Title: PREB (Prolactin regulatory element-binding protein) in Sus scrofa

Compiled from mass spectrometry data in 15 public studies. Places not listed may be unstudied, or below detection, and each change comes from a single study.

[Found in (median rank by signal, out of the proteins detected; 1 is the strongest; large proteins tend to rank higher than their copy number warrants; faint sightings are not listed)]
• pancreas: no. 760 of 6500 (2 studies, 590 to 920)
• liver: no. 1300 of 5600 (1 study)
• anterior pituitary cells: no. 2000 of 6400 (1 study)
• pancreatic ductal organoids: no. 2400 of 8300 (1 study)
• granulosa cells: no. 1700 of 3700 (2 studies, 1200 to 2100)
• longissimus dorsi muscle: no. 2100 of 5100 (1 study)
• endometrium: no. 2300 of 5100 (1 study)
• heart left ventricle: no. 2000 of 3500 (1 study)
• left atrium: no. 2400 of 5200 (1 study)
• right atrium: no. 2500 of 5200 (1 study)
• right ventricle: no. 2600 of 5000 (1 study)
• left ventricle: no. 2600 of 5000 (1 study)
• skeletal muscle: no. 2100 of 3000 (1 study)
• cerebral cortex: no. 2900 of 4600 (1 study)
• caudate nucleus: no. 3200 of 5100 (1 study)
• lung: no. 3200 of 4600 (1 study)
• lung: no. 4100 of 6100 (1 study)

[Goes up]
• 6 months vs 0 months old, large-body Lijiang pigs [longissimus dorsi muscle of large-body Lijiang pigs]: 1.5× (n=3)